## 3-Phenyllactic acid

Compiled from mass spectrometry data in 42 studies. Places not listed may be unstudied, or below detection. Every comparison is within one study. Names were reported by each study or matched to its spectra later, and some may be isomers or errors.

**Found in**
  L1 larva (Caenorhabditis elegans); 2 studies
  saliva (Homo sapiens); 2 studies
  feces (Homo sapiens); 2 studies
  blood serum (Homo sapiens); 2 studies
  blood plasma (Homo sapiens); 2 studies
  urine (Homo sapiens); 2 studies
  cecal contents (Mus musculus with Clostridium sporogenes); 2 studies
  feces (Mus musculus with Clostridium sporogenes); 2 studies
  cultured cells (Acinetobacter johnsonii); 1 study
  cultured cells (Acinetobacter radioresistens); 1 study
  blood plasma (Bos taurus); 1 study
  uterine fluid (Bos taurus); 1 study
  blood serum (Canis lupus familiaris); 1 study
  ileum (Canis lupus familiaris); 1 study
  colon (Canis lupus familiaris); 1 study
  rectum (Canis lupus familiaris); 1 study
  blood plasma (Canis lupus familiaris); 1 study
  feces (Canis lupus familiaris); 1 study
  plant tissue (Clematis chinensis); 1 study
  cultured cells (Escherichia coli); 1 study
  feces (Felis catus); 1 study
  infant stool (Homo sapiens); 1 study
  bladder cancer cells (Homo sapiens); 1 study
  colon (Homo sapiens); 1 study
  jejunum lumen (Homo sapiens); 1 study
  intestinal lumen (Homo sapiens); 1 study
  stool (Homo sapiens); 1 study
  plant tissue (Illicium henryi); 1 study
  plant tissue (Lygodium japonicum); 1 study
  silage (Medicago sativa); 1 study
  blood serum (Mus musculus); 1 study
  urine (Mus musculus); 1 study
  urine (Mus musculus with Clostridium sporogenes); 1 study
  cecal contents (Mus musculus with Bacteroides thetaiotaomicron with Clostridium sporogenes with Escherichia coli); 1 study
  cecal contents (Mus musculus with Bacteroides thetaiotaomicron with Clostridium sporogenes with Escherichia coli with Clostridioides difficile); 1 study
  cecal contents (Mus musculus with Citrobacter portucalensis); 1 study
  feces (Mus musculus with Citrobacter portucalensis); 1 study
  blood serum (Mus musculus with Citrobacter portucalensis); 1 study
  urine (Mus musculus with Bacteroides thetaiotaomicron with Collinsella aerofaciens with Eubacterium rectale with Parabacteroides distasonis with Edwardsiella tarda); 1 study
  urine (Mus musculus with Bacteroides thetaiotaomicron with Collinsella aerofaciens with Eubacterium rectale with Parabacteroides distasonis with Edwardsiella tarda with Clostridium sporogenes); 1 study
  urine (Mus musculus with Bacteroides thetaiotaomicron); 1 study
  urine (Mus musculus with Anaerostipes sp.); 1 study
  urine (Mus musculus with Citrobacter portucalensis); 1 study
  liver (Mus musculus); 1 study
  cecal contents (Mus musculus); 1 study
  cecal contents (Mus musculus with Eggerthella lenta); 1 study
  plant tissue (Persicaria chinensis); 1 study
  plant tissue (Prunus persica); 1 study
  esophageal epithelium (Rattus norvegicus); 1 study
  urine (Rattus norvegicus); 1 study
  plant tissue (Stachyurus yunnanensis); 1 study
  cultured cells (Streptococcus gordonii); 1 study
  cultured cells (Streptococcus oralis); 1 study
  feces (Sus scrofa); 1 study
  feces (Sus scrofa with Escherichia coli); 1 study
  cultured cells (Vibrio cholerae); 1 study
  feces (microbial community with Canis lupus familiaris); 1 study
  cultured cells (microbial community); 1 study

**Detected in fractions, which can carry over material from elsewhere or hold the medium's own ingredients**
  cultured cells, culture medium (Acinetobacter johnsonii); 1 study
  cultured cells, culture medium (Acinetobacter radioresistens); 1 study
  HL-1 cells, culture medium (Mus musculus); 1 study
  reactor water, culture medium (microbial community); 1 study

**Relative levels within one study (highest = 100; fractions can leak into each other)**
  Canis lupus familiaris: rectum 100, colon 47, ileum 25, duodenum 3

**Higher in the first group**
  fldC mutant vs wild-type Clostridium sporogenes colonization [serum of germ-free Swiss Webster mice mono-colonized with Clostridium sporogenes]: 8.8× (n=5)
  fldC mutant vs wild-type Clostridium sporogenes colonization [cecal contents of germ-free Swiss Webster mice mono-colonized with Clostridium sporogenes]: 260× (n=5)
  conventional microbiota vs germ-free [cecal contents of adult male Swiss Webster mice]: 2.2× (n=3)
  Clostridium sporogenes mono-colonization vs germ-free [cecal contents of adult male Swiss Webster mice]: 6.1× (n=4)
  Citrobacter portucalensis mono-colonization vs germ-free [cecal contents of adult male Swiss Webster mice]: 160× (n=8)
  clindamycin with synbiotic (days 26-28) vs baseline [feces of healthy adult domestic shorthair cats]: 2.5× (n=8)
  fldC mutant vs wild-type Clostridium sporogenes colonization [feces of germ-free Swiss Webster mice mono-colonized with Clostridium sporogenes]: 25× (n=5)
  conventional microbiota vs germ-free [feces of adult male Swiss Webster mice]: 1.7× (n=3)
  Clostridium sporogenes mono-colonization vs germ-free [feces of adult male Swiss Webster mice]: 11× (n=4)
  Citrobacter portucalensis mono-colonization vs germ-free [feces of adult male Swiss Webster mice]: 32× (n=8)
  severe hyperglycemia (streptozotocin diabetes, standard insulin) vs non-diabetic control [kidney cortex of male Sprague Dawley rats]: 1.8× (n=12)
  starvation (4 h) vs feeding (4 h), both empty vector RNAi [L1 larvae of Caenorhabditis elegans]: 1.7× (n=3)
  intermittent fasting vs ad libitum feeding, in wild-type mice [liver of adult mice]: 2.3× (n=4)
  fldC mutant vs wild-type Clostridium sporogenes colonization [urine of germ-free Swiss Webster mice mono-colonized with Clostridium sporogenes]: 34× (n=3)
  five-member bacterial community vs germ-free [urine of adult male Swiss Webster mice]: 3.9× (n=3)
  six-member bacterial community vs germ-free [urine of adult male Swiss Webster mice]: 2.3× (n=3)

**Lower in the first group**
  moderate hyperglycemia (streptozotocin diabetes, intensive insulin) vs non-diabetic control [kidney cortex of male Sprague Dawley rats]: 2.6× (n=12)
  moderate hyperglycemia (intensive insulin) vs severe hyperglycemia (standard insulin) in streptozotocin diabetes [kidney cortex of male Sprague Dawley rats]: 5.5× (n=12)
  high-salt diet (4.0% NaCl) for 14 days vs low-salt diet (0.4% NaCl) [overnight urine of adult Sprague-Dawley rats]: 2× (n=5)

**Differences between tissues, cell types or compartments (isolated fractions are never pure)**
  colon vs ileum [intestinal contents of healthy adult dogs]: 4× higher (n=6)
  ileum vs duodenum [intestinal contents of healthy adult dogs]: 6.5× higher (n=6)